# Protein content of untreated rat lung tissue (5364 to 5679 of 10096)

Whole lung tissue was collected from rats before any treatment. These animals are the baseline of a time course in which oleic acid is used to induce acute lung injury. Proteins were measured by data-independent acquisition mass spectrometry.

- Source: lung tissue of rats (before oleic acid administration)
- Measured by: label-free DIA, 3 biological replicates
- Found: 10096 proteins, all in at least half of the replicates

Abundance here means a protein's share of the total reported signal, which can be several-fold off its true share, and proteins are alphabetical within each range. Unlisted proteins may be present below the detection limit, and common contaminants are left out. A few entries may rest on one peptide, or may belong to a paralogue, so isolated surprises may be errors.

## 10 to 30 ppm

- Aasdhppt
- Abhd13
- Abr
- Adgrg6
- Ak4
- Akap9
- Amfr
- Ap1s1
- Atpaf1
- Axl
- C9h2orf88
- Ccnd1
- Ccnd3
- Cd4
- Chchd2l3
- Chmp1a
- Crppa
- Crtc1
- Csap1
- Csrp2
- Dcx
- ENSRNOG00000063615
- ENSRNOG00000067894
- Fam177a1
- Fam241a
- Fbxw8
- Focad
- Ganc
- Gramd4
- Hgh1
- Idua
- Ifit3
- Ints5
- Ipo8
- Iqub
- Irak2
- Ireb2
- Itgb7
- Itpripl2
- Jakmip1
- Kndc1
- Limd2
- Lyar
- Map1a
- Mau2
- Mbd3
- Mrpl58
- Mrps25
- Mrps5
- Msrb2
- Mvd
- Mvk
- N4bp2l2
- Ndufaf7
- Nelfb
- Nfkbib
- Nipbl
- Nufip2
- Parg
- Phc2
- Plekha5
- Prpf38a
- Prss8
- Ptprk
- Rbbp6
- Rfc4
- Rftn2
- Rhbdf2
- Rmnd5a
- Rngtt
- Sap130
- Sdf4
- Selenoi
- Sike1
- Sipa1l2
- Slc29a3
- Slc37a2
- Smc2
- Smg1
- Smim12
- Snx33
- Sorl1
- Stk19
- Svep1
- Them6
- Tnfaip8l3
- Tsr1
- Ttl
- Txndc9
- Ubac1
- Ufc1
- Ulk1
- Usp30
- Usp48
- Usp54
- Virma
- Wfdc1
- Wwp2
- Yaf2
- Zfp512b
- Zswim8

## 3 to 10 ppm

- Abcc9
- Ablim2
- Ablim3
- Alg14
- Amdhd2
- Amotl1
- Amotl2
- Anapc13
- Angpt1
- Ankh
- Ap4b1
- Arhgap30
- Arhgef10l
- Atat1
- Atp13a4
- Atp9b
- Atr
- Bad
- Brix1
- Btg1
- C1qb
- Casp12
- Cbl
- Ccdc115
- Ccdc51
- Ccdc8
- Ccrl2
- Cd2bp2
- Cd302
- Cdcp1
- Cdh2
- Cfap298
- Cfap52
- Cfp
- Chd2
- Chmp7
- Col5a2
- Cradd
- Crot
- Ctif
- Dars2
- Dcp1a
- Dgkz
- Dmap1
- Dnal1
- Dut
- Dyrk1a
- Edem3
- Efcab7
- Elk3
- ENSRNOG00000062657
- ENSRNOG00000068056
- Entpd4
- Epha2
- Exosc5
- Eya3
- Faim
- Fam32a
- Fbxo38
- Fcgr1a
- Fcgr2
- Fes
- Fuca2
- Gab2
- Gemin6
- Gng11
- Gp1bb
- Gpatch8
- Gramd2b
- Gtf3c5
- Heatr1
- Hs2st1
- Hspbp1
- Ibtk
- Idi1
- Ifngr1
- Il4r
- Ints10
- Kctd10
- Lacc1
- Lactb
- Lonp2
- Ltbp1
- Lyrm9
- Lzts2
- Maf1
- Man1b1
- Man1c1
- Map4k3
- Mapre3
- Mb21d2
- Mblac2
- Mdc1
- Med23
- Med4
- Mettl26
- Mex3c
- Mlf2
- Mocos
- Mocs3
- Mon1a
- Morc3
- Mpv17
- Mrpl28
- Mrps27
- Mtcl1
- Mtx2
- Myom3
- Nab2
- Nacc1
- Nat14
- Nat9
- Ndst1
- Ndufaf3
- Ndufaf4
- Nefm
- Nif3l1
- Nostrin
- Olfml2a
- Ormdl3
- Pak1
- Pan3
- Pex11b
- Pgp
- Phf11
- Pias1
- Pik3cg
- Pikfyve
- Plat
- Pno1
- Pnpt1
- Pogz
- Polr2g
- Polr3a
- Pou2f1
- Ppip5k1
- Prkrip1
- Prr15l
- Psmd10
- Qpctl
- Qsox1
- Rabgap1l
- Rars2
- Rasal2
- Rasgrp2
- Rassf8
- Rbpj
- Rcan3
- Rcor3
- Rfx1
- Rhof
- Rit1
- Rnaseh2c
- Rnf126
- Rnf170
- Rpl29
- Rps6kc1
- Rtn4ip1
- Rtp4
- Scaf4
- Sdad1
- Selenoh
- Serpine2
- Sesn1
- Sfxn2
- Siglec1
- Skap2
- Slc11a2
- Slc16a1
- Slc23a2
- Slc27a2
- Slc33a1
- Slc35a1
- Slc38a10
- Slc41a3
- Slc4a4
- Slc7a6os
- Smg5
- Smpd1
- Snx29
- Spryd4
- Sqle
- Srbd1
- Ssrp1
- Steep1
- Svip
- Syf2
- Taco1
- Tbpl1
- Tcp11l2
- Tdg
- Tfcp2
- Themis2
- Timm22
- Tinagl1
- Tmem30a
- Tmem63b
- Tnfaip8l1
- Tpbg
- Trappc14
- Trpm4
- Ttc39b
- Ttf2
- Tyw1
- Ubp1
- Uevld
- Vars2
- Vash1
- Vhl
- Vps37b
- Xrcc4
- Ythdf2
- Zfhx3
- Znf148
- Zng1